PLEOSDRAFT_1089099 Glutamine synthetase in Pleurotus ostreatus

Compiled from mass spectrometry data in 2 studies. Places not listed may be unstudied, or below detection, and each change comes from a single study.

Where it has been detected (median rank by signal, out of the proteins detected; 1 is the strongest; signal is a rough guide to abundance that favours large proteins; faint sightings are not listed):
* cultured cells | rank 760 of 3500 (2 studies, 500 to 1000)

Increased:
* xylose only vs glucose only as carbon source — Pleurotus ostreatus mycelium grown in submerged culture — 1.9-fold (n=2)
* 70% glucose/30% xylose vs glucose only as carbon source — Pleurotus ostreatus mycelium grown in submerged culture — 1.5-fold (n=2)